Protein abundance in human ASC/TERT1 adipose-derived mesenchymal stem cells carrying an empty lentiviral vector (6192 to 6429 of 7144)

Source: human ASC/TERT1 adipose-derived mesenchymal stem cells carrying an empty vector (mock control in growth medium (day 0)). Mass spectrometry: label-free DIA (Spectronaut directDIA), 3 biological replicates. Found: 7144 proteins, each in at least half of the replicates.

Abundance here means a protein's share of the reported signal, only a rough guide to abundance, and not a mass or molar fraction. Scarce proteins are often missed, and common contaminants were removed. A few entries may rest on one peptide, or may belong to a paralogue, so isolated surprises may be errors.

- NCAM2 – Neural cell adhesion molecule 2 [3.8 ppm]
- LAYN – Layilin [3.8 ppm, found in 2 of 3]
- TAOK2 – Serine/threonine-protein kinase TAO2 [3.8 ppm]
- RGS3 – Regulator of G-protein signaling 3 [3.8 ppm, found in 2 of 3]
- KIF27 – Kinesin-like protein KIF27 [3.8 ppm]
- CRACR2A – EF-hand calcium-binding domain-containing protein 4B [3.8 ppm]
- ARID3A – AT-rich interactive domain-containing protein 3A [3.8 ppm]
- PRKCE – Protein kinase C epsilon type [3.8 ppm]
- PAG1 – Phosphoprotein associated with glycosphingolipid-enriched microdomains 1 [3.8 ppm]
- APTX – Aprataxin [3.8 ppm]
- ZNF830 – Zinc finger protein 830 [3.8 ppm, found in 2 of 3]
- MAPK7 – Mitogen-activated protein kinase 7 [3.8 ppm]
- KAT8 – Histone acetyltransferase KAT8 [3.8 ppm]
- MAD2L2 – Mitotic spindle assembly checkpoint protein MAD2B [3.8 ppm, found in 2 of 3]
- GIGYF1 – GRB10-interacting GYF protein 1 [3.8 ppm]
- C1orf50 – Uncharacterized protein C1orf50 [3.8 ppm]
- BMI1 – Polycomb complex protein BMI-1 [3.8 ppm]
- ST3GAL3 – CMP-N-acetylneuraminate-beta-1,4-galactoside alpha-2,3-sialyltransferase [3.8 ppm, found in 2 of 3]
- BAG1 – BAG family molecular chaperone regulator 1 [3.8 ppm]
- MAP4K3 – Mitogen-activated protein kinase kinase kinase kinase 3 [3.7 ppm]
- CEP20 – Centrosomal protein 20 [3.7 ppm]
- NR2C2 – Nuclear receptor subfamily 2 group C member 2 [3.7 ppm]
- TTC17 – Tetratricopeptide repeat protein 17 [3.7 ppm]
- PHF20L1 – PHD finger protein 20-like protein 1 [3.7 ppm]
- PITPNC1 – Cytoplasmic phosphatidylinositol transfer protein 1 [3.7 ppm, found in 2 of 3]
- SULF1 – Extracellular sulfatase Sulf-1 [3.7 ppm]
- ZFP36L2 – mRNA decay activator protein ZFP36L2 [3.7 ppm]
- RPAP2 – Putative RNA polymerase II subunit B1 CTD phosphatase RPAP2 [3.7 ppm]
- ZNF618 – Zinc finger protein 618 [3.7 ppm]
- KBTBD2 – Kelch repeat and BTB domain-containing protein 2 [3.7 ppm, found in 2 of 3]
- NCAPG – Condensin complex subunit 3 [3.7 ppm]
- ZCRB1 – Zinc finger CCHC-type and RNA-binding motif-containing protein 1 [3.7 ppm]
- PAM – Peptidyl-glycine alpha-amidating monooxygenase [3.7 ppm]
- UPRT – Uracil phosphoribosyltransferase homolog [3.7 ppm]
- ERBB2 – Receptor tyrosine-protein kinase erbB-2 [3.7 ppm]
- DNAJC25 – DnaJ homolog subfamily C member 25 [3.7 ppm]
- S1PR2 – Sphingosine 1-phosphate receptor 2 [3.7 ppm]
- KRIT1 – Krev interaction trapped protein 1 [3.7 ppm]
- MFAP2 – Microfibrillar-associated protein 2 [3.7 ppm]
- DPY19L4 – Probable C-mannosyltransferase DPY19L4 [3.7 ppm, found in 2 of 3]
- NIPBL – Nipped-B-like protein [3.7 ppm]
- TM2D1 – TM2 domain-containing protein 1 [3.7 ppm]
- GLT8D2 – Glycosyltransferase 8 domain-containing protein 2 [3.7 ppm]
- STARD3 – StAR-related lipid transfer protein 3 [3.7 ppm]
- DDX49 – Probable ATP-dependent RNA helicase DDX49 [3.7 ppm]
- ARHGEF28 – Rho guanine nucleotide exchange factor 28 [3.7 ppm]
- ENPP2 – Autotaxin [3.7 ppm, found in 2 of 3]
- AFMID – Kynurenine formamidase [3.7 ppm]
- FPR1 – fMet-Leu-Phe receptor [3.7 ppm]
- SRPX2 – Sushi repeat-containing protein SRPX2 [3.7 ppm, found in 2 of 3]
- SLC33A1 – Acetyl-coenzyme A transporter 1 [3.7 ppm]
- WDR35 – WD repeat-containing protein 35 [3.7 ppm]
- BACE1 – Beta-secretase 1 [3.7 ppm, found in 2 of 3]
- PDZD8 – PDZ domain-containing protein 8 [3.6 ppm]
- SDE2 – Splicing regulator SDE2 [3.6 ppm]
- GPAT4 – Glycerol-3-phosphate acyltransferase 4 [3.6 ppm]
- PLPP6 – Polyisoprenoid diphosphate/phosphate phosphohydrolase PLPP6 [3.6 ppm]
- ACAD8 – Isobutyryl-CoA dehydrogenase, mitochondrial [3.6 ppm]
- HIVEP3 – Transcription factor HIVEP3 [3.6 ppm]
- CTTNBP2 – Cortactin-binding protein 2 [3.6 ppm]
- MTFP1 – Mitochondrial fission process protein 1 [3.6 ppm]
- TYW3 – tRNA wybutosine-synthesizing protein 3 homolog [3.6 ppm]
- HEATR6 – HEAT repeat-containing protein 6 [3.6 ppm]
- GORAB – RAB6-interacting golgin [3.6 ppm]
- IQGAP2 – Ras GTPase-activating-like protein IQGAP2 [3.6 ppm]
- FAM117A – Protein FAM117A [3.6 ppm, found in 2 of 3]
- MICU2 – Calcium uptake protein 2, mitochondrial [3.6 ppm]
- DIPK2A – Divergent protein kinase domain 2A [3.6 ppm]
- FSTL4 – Follistatin-related protein 4 [3.6 ppm, found in 2 of 3]
- SEPSECS – O-phosphoseryl-tRNA(Sec) selenium transferase [3.6 ppm]
- MAPK8 – Mitogen-activated protein kinase 8 [3.6 ppm]
- HSF1 – Heat shock factor protein 1 [3.6 ppm]
- SRCAP – Helicase SRCAP [3.6 ppm, found in 2 of 3]
- ZHX1 – Zinc fingers and homeoboxes protein 1 [3.6 ppm]
- PLD2 – Phospholipase D2 [3.6 ppm]
- C18orf21 – UPF0711 protein C18orf21 [3.6 ppm]
- RAPGEF1 – Rap guanine nucleotide exchange factor 1 [3.6 ppm]
- GCFC2 – Intron Large complex component GCFC2 [3.6 ppm]
- DAG1 – Dystroglycan 1 [3.5 ppm, found in 2 of 3]
- TRAPPC6A – Trafficking protein particle complex subunit 6A [3.5 ppm]
- IGSF8 – Immunoglobulin superfamily member 8 [3.5 ppm, found in 2 of 3]
- BBS1 – BBSome complex member BBS1 [3.5 ppm]
- AHCYL2 – Adenosylhomocysteinase 3 [3.5 ppm]
- ENTPD4 – Ectonucleoside triphosphate diphosphohydrolase 4 [3.5 ppm]
- NDUFS7 – NADH dehydrogenase [ubiquinone] iron-sulfur protein 7, mitochondrial [3.5 ppm]
- ATG4C – Cysteine protease ATG4C [3.5 ppm, found in 2 of 3]
- NDUFA11 – NADH dehydrogenase [ubiquinone] 1 alpha subcomplex subunit 11 [3.5 ppm]
- DVL1 – Segment polarity protein dishevelled homolog DVL-1 [3.5 ppm]
- GRK6 – G protein-coupled receptor kinase 6 [3.5 ppm, found in 2 of 3]
- PCF11 – Pre-mRNA cleavage complex 2 protein Pcf11 [3.5 ppm]
- APLF – Aprataxin and PNK-like factor [3.5 ppm]
- LMTK2 – Serine/threonine-protein kinase LMTK2 [3.5 ppm]
- SLC35F6 – Solute carrier family 35 member F6 [3.5 ppm]
- HNMT – Histamine N-methyltransferase [3.5 ppm]
- SGO1 – Shugoshin 1 [3.5 ppm, found in 2 of 3]
- ZNF106 – Zinc finger protein 106 [3.5 ppm]
- USP34 – Ubiquitin carboxyl-terminal hydrolase 34 [3.5 ppm]
- DENND3 – DENN domain-containing protein 3 [3.5 ppm]
- NOTCH3 – Neurogenic locus notch homolog protein 3 [3.5 ppm]
- C18orf32 – UPF0729 protein C18orf32 [3.5 ppm]
- ZNF579 – Zinc finger protein 579 [3.5 ppm]
- C1QTNF5 – Complement C1q tumor necrosis factor-related protein 5 [3.5 ppm, found in 2 of 3]
- VEZT – Vezatin [3.5 ppm]
- IL4I1 – L-amino-acid oxidase [3.5 ppm, found in 2 of 3]
- XPNPEP2 – Xaa-Pro aminopeptidase 2 [3.5 ppm, found in 2 of 3]
- TAF12 – Transcription initiation factor TFIID subunit 12 [3.4 ppm]
- GALNT4 – Polypeptide N-acetylgalactosaminyltransferase 4 [3.4 ppm]
- RNGTT – mRNA-capping enzyme [3.4 ppm]
- TMEM143 – Transmembrane protein 143 [3.4 ppm, found in 2 of 3]
- RCHY1 – RING finger and CHY zinc finger domain-containing protein 1 [3.4 ppm]
- EIF4EBP2 – Eukaryotic translation initiation factor 4E-binding protein 2 [3.4 ppm]
- MCOLN1 – Mucolipin-1 [3.4 ppm, found in 2 of 3]
- MSMO1 – Methylsterol monooxygenase 1 [3.4 ppm]
- EPHB3 – Ephrin type-B receptor 3 [3.4 ppm, found in 2 of 3]
- KPNA2 – Importin subunit alpha-1 [3.4 ppm]
- GMPR – GMP reductase 1 [3.4 ppm]
- TNRC18 – Trinucleotide repeat-containing gene 18 protein [3.4 ppm, found in 2 of 3]
- STK11 – Serine/threonine-protein kinase STK11 [3.4 ppm, found in 2 of 3]
- WWC2 – Protein WWC2 [3.4 ppm]
- ARHGEF16 – Rho guanine nucleotide exchange factor 16 [3.4 ppm, found in 2 of 3]
- HIVEP1 – Zinc finger protein 40 [3.4 ppm, found in 2 of 3]
- ZNHIT3 – Zinc finger HIT domain-containing protein 3 [3.4 ppm]
- ANGEL2 – Protein angel homolog 2 [3.4 ppm]
- MICU3 – Calcium uptake protein 3, mitochondrial [3.4 ppm]
- TTC7A – Tetratricopeptide repeat protein 7A [3.4 ppm]
- TSGA10 – Testis-specific gene 10 protein [3.4 ppm]
- CREB3L1 – Cyclic AMP-responsive element-binding protein 3-like protein 1 [3.4 ppm, found in 2 of 3]
- POLR2K – DNA-directed RNA polymerases I, II, and III subunit RPABC4 [3.4 ppm]
- MAST4 – Microtubule-associated serine/threonine-protein kinase 4 [3.4 ppm]
- CDK13 – Cyclin-dependent kinase 13 [3.4 ppm]
- WDTC1 – WD and tetratricopeptide repeats protein 1 [3.4 ppm]
- RNASEH2B – Ribonuclease H2 subunit B [3.4 ppm]
- CTSF – Cathepsin F [3.4 ppm, found in 2 of 3]
- PDE4A – 3',5'-cyclic-AMP phosphodiesterase 4A [3.4 ppm]
- KBTBD4 – Kelch repeat and BTB domain-containing protein 4 [3.4 ppm]
- SMIM13 – Small integral membrane protein 13 [3.3 ppm, found in 2 of 3]
- DNAAF1 – Dynein axonemal assembly factor 1 [3.3 ppm]
- MCRIP2 – MAPK regulated corepressor interacting protein 2 [3.3 ppm, found in 2 of 3]
- NIN – Ninein [3.3 ppm]
- RBM23 – Probable RNA-binding protein 23 [3.3 ppm]
- XYLT2 – Xylosyltransferase 2 [3.3 ppm, found in 2 of 3]
- ZNF608 – Zinc finger protein 608 [3.3 ppm, found in 2 of 3]
- BGN – Biglycan [3.3 ppm]
- MTRR – Methionine synthase reductase [3.3 ppm]
- GABPB1 – GA-binding protein subunit beta-1 [3.3 ppm]
- PPP1R3D – Protein phosphatase 1 regulatory subunit 3D [3.3 ppm]
- PCSK1 – Neuroendocrine convertase 1 [3.3 ppm, found in 2 of 3]
- PIGG – GPI ethanolamine phosphate transferase 2, catalytic subunit [3.3 ppm]
- LCLAT1 – Lysocardiolipin acyltransferase 1 [3.3 ppm]
- FMN2 – Formin-2 [3.3 ppm]
- RCOR3 – REST corepressor 3 [3.3 ppm]
- TIMM17A – Mitochondrial import inner membrane translocase subunit Tim17-A [3.3 ppm]
- EMSY – BRCA2-interacting transcriptional repressor EMSY [3.3 ppm]
- WBP4 – WW domain-binding protein 4 [3.3 ppm]
- LRP11 – Low-density lipoprotein receptor-related protein 11 [3.2 ppm]
- IFT57 – Intraflagellar transport protein 57 homolog [3.2 ppm, found in 2 of 3]
- KMT2A – Histone-lysine N-methyltransferase 2A [3.2 ppm]
- DFFB – DNA fragmentation factor subunit beta [3.2 ppm]
- MCUB – Calcium uniporter regulatory subunit MCUb, mitochondrial [3.2 ppm]
- GRB10 – Growth factor receptor-bound protein 10 [3.2 ppm]
- SLC2A13 – Proton myo-inositol cotransporter [3.2 ppm]
- DSCAML1 – Cell adhesion molecule DSCAML1 [3.2 ppm]
- ZNF532 – Zinc finger protein 532 [3.2 ppm, found in 2 of 3]
- HAGHL – Hydroxyacylglutathione hydrolase-like protein [3.2 ppm, found in 2 of 3]
- FEM1B – Protein fem-1 homolog B [3.2 ppm]
- TOP3B – DNA topoisomerase 3-beta-1 [3.2 ppm]
- ZCCHC9 – Zinc finger CCHC domain-containing protein 9 [3.2 ppm]
- SLC41A1/SLC41A3/SLC41A2 – Solute carrier family 41 member 1 [3.2 ppm, found in 2 of 3]
- CDKAL1 – Threonylcarbamoyladenosine tRNA methylthiotransferase [3.2 ppm]
- B9D1 – B9 domain-containing protein 1 [3.2 ppm, found in 2 of 3]
- PLXNB1 – Plexin-B1 [3.2 ppm, found in 2 of 3]
- NSRP1 – Nuclear speckle splicing regulatory protein 1 [3.2 ppm]
- PARP2 – Poly [ADP-ribose] polymerase 2 [3.2 ppm, found in 2 of 3]
- TSPAN14 – Tetraspanin-14 [3.2 ppm]
- CCDC59 – Thyroid transcription factor 1-associated protein 26 [3.2 ppm, found in 2 of 3]
- CORIN – Atrial natriuretic peptide-converting enzyme [3.2 ppm]
- EVA1B – Protein eva-1 homolog B [3.2 ppm]
- TAF6 – Transcription initiation factor TFIID subunit 6 [3.2 ppm]
- FGD4 – FYVE, RhoGEF and PH domain-containing protein 4 [3.2 ppm]
- RB1 – Retinoblastoma-associated protein [3.2 ppm]
- TRMT6 – tRNA (adenine(58)-N(1))-methyltransferase non-catalytic subunit TRM6 [3.2 ppm]
- MTMR10 – Myotubularin-related protein 10 [3.2 ppm, found in 2 of 3]
- HDAC8 – Histone deacetylase 8 [3.2 ppm]
- RBX1 – E3 ubiquitin-protein ligase RBX1 [3.2 ppm]
- ILRUN – Protein ILRUN [3.2 ppm]
- RAB6C – Ras-related protein Rab-6C [3.2 ppm, found in 2 of 3]
- ZNF512B – Zinc finger protein 512B [3.2 ppm]
- CDR2 – Cerebellar degeneration-related protein 2 [3.1 ppm]
- POLRMT – DNA-directed RNA polymerase, mitochondrial [3.1 ppm]
- TECPR1 – Tectonin beta-propeller repeat-containing protein 1 [3.1 ppm]
- DUS2 – tRNA-dihydrouridine(20) synthase [NAD(P)+]-like [3.1 ppm, found in 2 of 3]
- DTNB – Dystrobrevin beta [3.1 ppm]
- PLPP3 – Phospholipid phosphatase 3 [3.1 ppm]
- JAM2 – Junctional adhesion molecule B [3.1 ppm]
- FBXW8 – F-box/WD repeat-containing protein 8 [3.1 ppm]
- ANKRD35 – Ankyrin repeat domain-containing protein 35 [3.1 ppm]
- KIF5A – Kinesin heavy chain isoform 5A [3.1 ppm, found in 2 of 3]
- KATNB1 – Katanin p80 WD40 repeat-containing subunit B1 [3.1 ppm]
- BAK1 – Bcl-2 homologous antagonist/killer [3.1 ppm]
- CAMKK1 – Calcium/calmodulin-dependent protein kinase kinase 1 [3.1 ppm]
- GPR179 – Probable G-protein coupled receptor 179 [3.1 ppm]
- HAPLN1 – Hyaluronan and proteoglycan link protein 1 [3.1 ppm]
- INSR – Insulin receptor [3.1 ppm]
- SLC35C2 – Solute carrier family 35 member C2 [3.1 ppm]
- TENM1 – Teneurin-1 [3.1 ppm]
- SFN – 14-3-3 protein sigma [3.1 ppm]
- ARL5A – ADP-ribosylation factor-like protein 5A [3.1 ppm, found in 2 of 3]
- RPS6KA4 – Ribosomal protein S6 kinase alpha-4 [3.1 ppm]
- SLC26A10P – Putative solute carrier family 26 member 10P [3.1 ppm]
- TRMT10A – tRNA methyltransferase 10 homolog A [3.1 ppm]
- HDAC4 – Histone deacetylase 4 [3.1 ppm]
- YIPF6 – Protein YIPF6 [3.1 ppm]
- LTBR – Tumor necrosis factor receptor superfamily member 3 [3.1 ppm]
- C9orf78 – Splicing factor C9orf78 [3.1 ppm]
- DERL2 – Derlin-2 [3.1 ppm, found in 2 of 3]
- TMCO4 – Transmembrane and coiled-coil domain-containing protein 4 [3.1 ppm]
- VPS72 – Vacuolar protein sorting-associated protein 72 homolog [3.1 ppm]
- TBC1D20 – TBC1 domain family member 20 [3.1 ppm]
- ATN1 – Atrophin-1 [3.1 ppm, found in 2 of 3]
- SHKBP1 – SH3KBP1-binding protein 1 [3.1 ppm, found in 2 of 3]
- ANKRD27 – Ankyrin repeat domain-containing protein 27 [3.1 ppm]
- ZGPAT – Zinc finger CCCH-type with G patch domain-containing protein [3.1 ppm]
- CEP250 – Centrosome-associated protein CEP250 [3.1 ppm]
- WDR89 – WD repeat-containing protein 89 [3 ppm]
- KMT2D – Histone-lysine N-methyltransferase 2D [3 ppm]
- ARL5B – ADP-ribosylation factor-like protein 5B [3 ppm, found in 2 of 3]
- TBL1X – F-box-like/WD repeat-containing protein TBL1X [3 ppm]
- FGFR1OP2 – FGFR1 oncogene partner 2 [3 ppm, found in 2 of 3]
- PCDH18 – Protocadherin-18 [3 ppm]
- TDP1 – Tyrosyl-DNA phosphodiesterase 1 [3 ppm]
- NVL – Nuclear valosin-containing protein-like [3 ppm]
- MIEF1 – Mitochondrial dynamics protein MIEF1 [3 ppm, found in 2 of 3]
- SOWAHC – Ankyrin repeat domain-containing protein SOWAHC [3 ppm]
- SIRT6 – NAD-dependent protein deacylase sirtuin-6 [3 ppm]
- GPR87 – G-protein coupled receptor 87 [3 ppm]
- CKS1B – Cyclin-dependent kinases regulatory subunit 1 [3 ppm]
- CDK7 – Cyclin-dependent kinase 7 [3 ppm]
- CLK3 – Dual specificity protein kinase CLK3 [3 ppm]